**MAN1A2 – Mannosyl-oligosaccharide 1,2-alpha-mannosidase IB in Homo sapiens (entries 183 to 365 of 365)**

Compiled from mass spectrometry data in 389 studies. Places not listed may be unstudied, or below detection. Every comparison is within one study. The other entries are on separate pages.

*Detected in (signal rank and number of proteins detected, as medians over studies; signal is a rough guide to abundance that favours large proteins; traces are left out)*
  hESC-derived organoids: no. 4200 of 7200 (1 study)
  HCT116 cells: no. 4300 of 7300 (12 studies, middle half 3800 to 4700)
  liver endothelial cells: no. 4600 of 8400 (1 study)
  MAST109 cells: no. 4700 of 8700 (1 study)
  SW480 cells: no. 4200 of 6900 (1 study)
  A549-hACE2 cells (Homo sapiens with Severe acute respiratory syndrome coronavirus 2): no. 4100 of 6700 (1 study)
  SW620 cells: no. 4200 of 7000 (2 studies, 3500 to 5000)
  A549-hACE2 cells: no. 4100 of 6700 (1 study)
  THP-1 cells: no. 3900 of 5900 (3 studies, 3200 to 4100)
  Mast97 cells: no. 4700 of 8700 (1 study)
  thoracic aorta: no. 4200 of 6800 (1 study)
  peripheral blood AML blasts: no. 3800 of 5500 (1 study)
  iPSC-derived neurons: no. 4200 of 6900 (3 studies, 3900 to 5800)
  umbilical vein endothelial cells: no. 4000 of 6200 (2 studies, 3900 to 4100)
  SaOS-2 cells: no. 4300 of 7000 (1 study)
  HUVEC: no. 4700 of 8500 (3 studies, 3200 to 5900)
  leukemic stem/progenitor cells: no. 4500 of 7800 (1 study)
  T-ALL cells: no. 4400 of 7500 (1 study)
  pericytes (Homo sapiens with Severe acute respiratory syndrome coronavirus 2): no. 4100 of 6500 (1 study)
  melanoma cells: no. 4400 of 7400 (1 study)
  SNU-C5 cells (Homo sapiens with Escherichia coli): no. 4900 of 9100 (1 study)
  LNCaP AI cells: no. 4200 of 6700 (1 study)
  RD cells: no. 4500 of 7700 (2 studies, 3300 to 5800)
  HFFF2 cells (Homo sapiens with Human betaherpesvirus 5): no. 4300 of 6800 (1 study)
  iPSC-derived neural cells: no. 4700 of 8300 (1 study)
  HFFF-TERT fibroblasts (Homo sapiens with Human betaherpesvirus 5): no. 4300 of 7000 (2 studies, 3800 to 4900)
  SW1463 cells: no. 4800 of 8600 (1 study)
  mesangial cells: no. 4300 of 6800 (1 study)
  SNU-C5 cells: no. 4600 of 8000 (1 study)
  mesenchymal stem cells: no. 4100 of 6300 (1 study)
  KCNR cells: no. 4900 of 8700 (1 study)
  HepG2 cells: no. 4600 of 7800 (8 studies, middle half 4100 to 5000)
  brain endothelial cells: no. 4800 of 8500 (1 study)
  NALM-6 cells: no. 4700 of 8100 (1 study)
  lung endothelial cells: no. 4800 of 8500 (1 study)
  SH-SY5Y cells: no. 5000 of 9000 (6 studies, 4800 to 6700)
  pericytes (Homo sapiens with Human immunodeficiency virus 1 with Severe acute respiratory syndrome coronavirus 2): no. 4200 of 6500 (1 study)
  cardiac endothelial cells: no. 4800 of 8400 (1 study)
  ovarian clear cell carcinoma cells: no. 4100 of 6100 (1 study)
  Hep3B2.1-7 cells: no. 4300 of 6600 (1 study)
  Flp-In T-REx 293 cells: no. 4800 of 8300 (1 study)
  fibroblasts (Homo sapiens with Murine respirovirus): no. 4500 of 7300 (1 study)
  hepatic stellate cells: no. 4300 of 6400 (1 study)
  endothelial colony forming cells: no. 4900 of 8300 (1 study)
  U937 cells: no. 4500 of 7300 (1 study)
  Calu-3 cells: no. 4600 of 7400 (2 studies, 4400 to 4800)
  HEK293 cells: no. 4800 of 8100 (15 studies, middle half 4600 to 5200)
  metastatic pancreatic ductal adenocarcinoma tumor: no. 4500 of 7000 (1 study)
  colon goblet cells: no. 4400 of 6800 (1 study)
  SK-MEL-2 cells: no. 4300 of 6600 (1 study)
  OV81.2 cells: no. 4600 of 7200 (1 study)
  A375 cells: no. 4900 of 8100 (3 studies, 2100 to 5300)
  SKOV3-IP1 cells: no. 4300 of 6300 (1 study)
  OECM-1 cells: no. 4400 of 6700 (1 study)
  A-498 cells: no. 4600 of 7400 (1 study)
  GAMG cells: no. 4500 of 7000 (2 studies, 4200 to 4800)
  cervical squamous cell carcinoma cells: no. 4300 of 6300 (1 study)
  HFFF-TERT fibroblasts (Homo sapiens with human cytomegalovirus): no. 4600 of 7300 (1 study)
  Jurkat cells: no. 4800 of 7600 (6 studies, 3900 to 6100)
  HT-29 cells: no. 5200 of 9100 (3 studies, 4300 to 5400)
  choroid plexus organoids: no. 4400 of 6300 (1 study)
  IMR-90 cells: no. 4700 of 7500 (1 study)
  midbrain organoids: no. 4400 of 6300 (1 study)
  GP2d cells: no. 4300 of 6200 (1 study)
  peripheral blood mononuclear cells: no. 4500 of 6600 (1 study)
  lymphoma cell lines: no. 5300 of 9100 (1 study)
  induced pluripotent stem cells: no. 5000 of 8000 (7 studies, 3300 to 6100)
  PANC-1 cells: no. 4700 of 7100 (2 studies, 4000 to 5400)
  BJ-5ta cells: no. 4500 of 6400 (1 study)
  induced neurons: no. 5000 of 7800 (2 studies, 3900 to 6000)
  A549 cells: no. 4900 of 7500 (5 studies, 3700 to 5500)
  Huh7 cells: no. 4900 of 7600 (7 studies, 2800 to 5500)
  LP-1 cells: no. 5100 of 8100 (1 study)
  A549 cells (Homo sapiens with Influenza A virus): no. 5300 of 8800 (2 studies, 5200 to 5400)
  PC-3 cells: no. 4900 of 7500 (5 studies, 4400 to 5400)
  DAOY cells: no. 4800 of 7000 (1 study)
  Calu-3 cells (Homo sapiens with Severe acute respiratory syndrome coronavirus 2): no. 4900 of 7400 (3 studies, 4400 to 5100)
  embryonic stem cells: no. 5500 of 9300 (2 studies, 5100 to 5900)
  HFF-1 cells: no. 5000 of 7200 (2 studies, 3600 to 6300)
  Ewing sarcoma cells: no. 5100 of 7300 (1 study)
  T-REx-293 cells: no. 5600 of 8900 (1 study)
  mobilized peripheral blood CD34+ cells: no. 5500 of 8300 (1 study)
  NCI-H1975 cells: no. 5400 of 7900 (1 study)
  JJN-3 cells: no. 5500 of 8400 (1 study)
  SK-MEL-147 cells: no. 5400 of 8000 (1 study)
  cerebral organoids: no. 5300 of 7800 (1 study)
  trophectoderm-like cells: no. 5600 of 8600 (1 study)
  HaCaT cells: no. 5800 of 9000 (2 studies, 5700 to 5900)
  embryoid bodies: no. 6000 of 9500 (1 study)
  medulloblastoma: no. 5700 of 8200 (1 study)

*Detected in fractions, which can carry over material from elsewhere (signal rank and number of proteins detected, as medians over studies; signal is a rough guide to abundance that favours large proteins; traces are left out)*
  HEK293T cells, lysosomes: no. 170 of 2700 (1 study)
  metastatic melanoma tissue, extracellular vesicles: no. 960 of 6000 (1 study)
  myeloma plasma cells, cell surface: no. 570 of 2000 (1 study)
  K562 cells, lysosomes: no. 790 of 3700 (1 study)
  plasma cells, cell surface: no. 810 of 3500 (1 study)
  neuroblastoma xenograft, plasma membrane: no. 910 of 4000 (1 study)
  KM12L4a cells, culture medium: no. 790 of 2700 (1 study)
  IMR-5 cells, plasma membrane: no. 1000 of 4500 (1 study)
  SK-N-BE(2)-C cells, plasma membrane: no. 1100 of 4900 (1 study)
  Kelly cells, plasma membrane: no. 930 of 3400 (1 study)
  glioblastoma cells, mitochondria-associated membranes: no. 1500 of 7500 (1 study)
  rhabdomyosarcoma cells, membranes: no. 1200 of 4500 (1 study)

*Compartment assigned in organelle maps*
  Golgi apparatus: U2OS cells, MRC-5 cells, fibroblasts, THP-1 cells, iNeurons, CFBE41o- cells
  golgi apparatus: Flp-In 293 cells, U2OS cells, liver, HEK293 cells, SGBS adipocytes, THP-1 cells, CFBE41o- cells

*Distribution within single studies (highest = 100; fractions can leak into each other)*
  biliary tract cancer cell lines 100, central nervous system cancer cell lines 85, upper aerodigestive tract cancer cell lines 69, ovary cancer cell lines 67, down to haematopoietic and lymphoid cancer cell lines 35
  embryoid bodies 100, foreskin fibroblasts 80, embryonic stem cells 46
  A431 cells 100, LPS141 cells 89, SK-MEL-2 cells 74, MCF7 cells 70, down to NCI-H2030 cells 23
  NCI-H1437 cells culture medium 100, NCI-H1975 cells culture medium 28, NCI-H23 cells culture medium 21
  fractions of HEK293T cells: REEP5-positive ER membrane vesicles 100, microsomes 40, whole 13

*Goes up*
  cortical organoids (IDMA medium) vs undifferentiated iPSCs, in 10-week cortical organoids differentiated from human induced pluripotent stem cells vs human induced pluripotent stem cells (UCLiOO017-A-1 line): 1.8-fold (n=3)
  cortical organoids (BrainPhys medium) vs undifferentiated iPSCs, in 10-week cortical organoids differentiated from human induced pluripotent stem cells vs human induced pluripotent stem cells (UCLiOO017-A-1 line): 1.6-fold (n=3)
  embryoid bodies vs iPSCs, in embryoid bodies differentiated from human hi12 iPSCs vs human hi12 induced pluripotent stem cells: 1.4-fold (n=3)
  embryoid body differentiation vs undifferentiated stem cells, in embryoid bodies differentiated from human HS980 embryonic stem cells vs human HS980 embryonic stem cells: 2.1-fold (n=3)
  differentiated glioma cells vs glioma stem-like cells, in conditioned medium of patient-derived human glioblastoma cell lines MGG4, MGG6 and MGG8: quantified only in differentiated cells (n=3)
  ATPAF1, ATPAF2 and FMC1 triple knockout vs wild type, in mitoplasts from human HEK293 cells: 1.5-fold (n=2)
  MARCHF6 knockout vs non-targeting control, in human HEK293T cells: 1.5-fold (n=3)
  RSL3 vs vehicle (DMSO), in human HT-1080 fibrosarcoma cells: 1.4-fold (n=3)
  induced hepatocytes vs iPSCs, both control, in induced hepatocytes differentiated from human iPSCs in culture vs human induced pluripotent stem cells: 3.5-fold (n=5)
  day 1 vs day 0 of neuronal differentiation, in H9 human embryonic stem cells differentiating into induced neurons by NGN2 induction: 1.5-fold (n=2)
  day 2 vs day 0 of neuronal differentiation, in H9 human embryonic stem cells differentiating into induced neurons by NGN2 induction: 1.6-fold (n=2)
  day 4 vs day 0 of neuronal differentiation, in H9 human embryonic stem cells differentiating into induced neurons by NGN2 induction: 1.4-fold (n=2)
  day 6 vs day 0 of neuronal differentiation, in H9 human embryonic stem cells differentiating into induced neurons by NGN2 induction: 1.5-fold (n=2); this study has 2 more such comparisons
  day 14 of neuronal induction vs undifferentiated iPSCs, in human iPSC-derived cells carrying doxycycline-inducible NGN2, cultured feeder-free: 1.7-fold (n=3)
  iPSC-derived endothelial cells (day 21) vs undifferentiated iPSCs, in human iPSC-derived endothelial cells vs human induced pluripotent stem cells: 2.8-fold (n=3)
  day 17 of differentiation vs day 0, in human induced pluripotent stem cells differentiated into keratinocytes in culture: 3.3-fold (n=5)
  day 4 of differentiation vs day 0 iPSCs, in human Ff-I01 iPSCs differentiated into hepatocyte-like cells in 2D culture: 2.2-fold (n=2)
  day 7 of differentiation vs day 0 iPSCs, in human Ff-I01 iPSCs differentiated into hepatocyte-like cells in 2D culture: 2.4-fold (n=3)
  day 9 of differentiation vs day 0 iPSCs, in human Ff-I01 iPSCs differentiated into hepatocyte-like cells in 2D culture: 2.1-fold (n=3)
  day 11 of differentiation vs day 0 iPSCs, in human Ff-I01 iPSCs differentiated into hepatocyte-like cells in 2D culture: 3.2-fold (n=3); this study has 3 more such comparisons
  ATP6V1E1 knockdown vs non-targeting control, in lysosomes isolated by Lyso-IP from human K562 CRISPRi cells (total lysosomal extract): 1.7-fold (n=3)
  differentiation day 4 (96 h) vs proliferating myoblasts (day -1), in immortalized human KM155C25 skeletal muscle satellite cells: 1.4-fold (n=3)
  10 nM R1881 vs ethanol vehicle, in human LNCaP cells grown in charcoal-stripped serum medium: 1.6-fold (n=3)
  compound T (48 h) vs DMSO, in human LNCaP cells: 1.9-fold (n=3)
  CL1-5 cell line vs CL1-0 cell line, in membrane proteins from human lung adenocarcinoma cell lines: 3.8-fold (n=3)
  FGF4 (24 h) vs control, in human MCF-7 breast cancer cells: 1.6-fold (n=3)
  long-term estrogen-deprived (LTED) cells in their own estrogen-free medium vs parental cells in normal medium, in human MCF7 breast cancer cells: 1.5-fold (n=3)
  tamoxifen-resistant (TAMR) cells with 4-hydroxytamoxifen vs parental cells in normal medium, in human MCF7 breast cancer cells: 1.7-fold (n=3)
  long-term estrogen deprivation vs parental regular medium, in human MCF7 breast cancer cells: 1.7-fold (n=3)
  cisplatin-resistant vs cisplatin-sensitive, in human MDA-MB-231 triple-negative breast cancer cells: 1.7-fold (n=3)
  palbociclib (7 days) vs DMSO, in serum-containing medium, in human MDA-MB-231 breast cancer cells: 1.4-fold (n=2)
  day 59 duct-like organoids vs day 13 pancreatic progenitors, in pancreatic cells differentiated in vitro from human embryonic stem cell line HUES8: 1.4-fold (n=3)
  late-stage vs early-stage model, in bioprinted 3D vascularized placenta barrier tissue models made from primary human trophoblasts and stroma cells: 2.9-fold (n=3)
  day 18 vs day 0 of neuronal induction, 3D culture, in human ReNcell neural stem cells differentiated into neurons: 1.5-fold (n=2)
  retinoic acid in 10% FBS for 6 days vs undifferentiated, in human SH-SY5Y neuroblastoma cells: 2.2-fold (n=3)
  PMA-differentiated M0 macrophages vs undifferentiated THP-1 monocytes, in PMA-differentiated human THP-1 macrophages vs human THP-1 cells: 2-fold (n=3)
  2% DMSO vs N2B27 medium without DMSO, in human naive pluripotent stem cells differentiated in 2D culture toward trophectoderm: 2.1-fold
  DON vs untreated, in human U937 promonocytic cells: 1.3-fold (n=3)
  DON plus prostratin vs untreated, in human U937 promonocytic cells: 1.4-fold (n=3)

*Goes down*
  dBET6-resistant vs parental, in human A1847 ovarian cancer cells: 1.8-fold (n=4)
  thalidomide-degrader-resistant vs parental, in human A1847 ovarian cancer cells: 2.1-fold (n=4)
  CR-1-31-B (10 nM, 36 h) vs DMSO, in human A375 melanoma cells: quantified only in A375 DMSO (n=4)
  DZNep vs vehicle, mock-infected, in human A549-ACE2 cells: 1.9-fold (n=4)
  DZNep vs vehicle, SARS-CoV-2 infected, in human A549-ACE2 cells: 2.2-fold (n=4)
  term vs second trimester gestation, in extracellular vesicles isolated from human amniotic fluid: 1.9-fold (n=6)
  SARS-CoV-2 infection (24 h) vs mock, in human Calu-3 cells: 1.4-fold (n=3)
  14 days of differentiation (PBS) vs undifferentiated, in human neural stem cells differentiated in culture for 14 days vs human neural stem cells in culture: 1.8-fold (n=3)
  polychromatophilic stage vs late basophilic stage, in FACS-sorted erythroid cells from in vitro differentiation of human CD34+ hematopoietic stem and progenitor cells: 1.8-fold (n=4)
  hypoxia (1% O2, 1 week) vs normoxia (21% O2), in human HEK293 wild-type cells: 1.7-fold (n=3)
  HCMV infection (48 h) vs mock, in ZAP knockout cells, in human HFF-1 foreskin fibroblasts: 1.6-fold (n=4)
  passage 0 vs day 17 of differentiation, in human induced pluripotent stem cells differentiated into keratinocytes in culture: 1.6-fold (n=5)
  signet ring carcinoma cells vs non-cancerous epithelial cells, in laser-microdissected cells from formalin-fixed prostate tissue of a patient with signet ring cell carcinoma: 1.8-fold (n=3)
  10 µM TBBPA vs DMSO (8 days), in in vitro differentiated human SGBS adipocytes: 2.2-fold (n=4)
  differentiated vs undifferentiated, wild type, in human SH-SY5Y neuroblastoma cells: quantified only in Undiff WT (n=3)
  BAP1 overexpression vs control, in trophoblast organoids derived from human trophoblast stem cells: 1.5-fold (n=3)
  H2O2 (20 min) vs untreated, in chromatin fraction of human U2OS cells: 2.1-fold (n=4)
  H2O2 (60 min) vs untreated, in chromatin fraction of human U2OS cells: 1.7-fold (n=4)

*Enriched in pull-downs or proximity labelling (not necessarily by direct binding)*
  FLAG-SPSB1 pull-down vs empty vector pull-down, in anti-FLAG pull-downs from human 293FT cells: quantified only in SPSB1 bait (n=4)
  TMEM192-3xHA vs TMEM192-2xFLAG IP, in parental cells, in lysosome immunoprecipitations from human 293T cells expressing tagged TMEM192: quantified only in PAR HA LysoIP (n=4)
  TMEM192-3xHA vs TMEM192-2xFLAG IP, in TECPR2 mutant cells, in lysosome immunoprecipitations from human 293T cells expressing tagged TMEM192: 3.9-fold (n=4)
  wild-type envelope pull-down vs control pull-down, in anti-FLAG pull-downs from human Huh7 cells expressing FLAG-tagged dengue virus envelope protein: quantified only in Huh7 WT E (n=3)

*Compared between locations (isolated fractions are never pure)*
  late vs early endosomes, infected without amphotericin B, in Homo sapiens A549 cells: 6.1-fold lower (n=3)
  cancer-associated fibroblasts vs cancer cell lines, in Homo sapiens: 2-fold higher (n=3)
  membrane/organelle fraction vs cytosol, resting cells, in Homo sapiens CD4+ T cells: 4-fold higher (n=3)
  isolated cerebral vessels vs bulk cortical tissue, in cortical brain tissue of healthy adult humans: 4.1-fold higher (n=4)
  foreskin fibroblasts vs H9 embryonic stem cells, in Homo sapiens: 1.5-fold higher (n=3)
  foreskin fibroblasts vs HS980 embryonic stem cells, in Homo sapiens: 1.7-fold higher (n=3)
  nuclear vs cytoplasmic fraction, mock-infected, in Homo sapiens foreskin fibroblasts: 7.9-fold higher (n=3)
  nuclear fraction vs cytoplasmic fraction, in Homo sapiens HEK293F cells: quantified only in nucleus input (n=4)
  HepG2 cells vs PH5CH hepatocytes, in Homo sapiens: 2.1-fold higher (n=3)
  nucleus vs whole cell input, in human neural stem cells: 1.5-fold lower (n=4)
  ductal organoids vs exocrine tissue, in Homo sapiens: 2.8-fold lower (n=2)
  RS4;11 B-ALL cells vs EBV B lymphoblastoid cells, in Homo sapiens cell surface: 2.8-fold lower (n=3)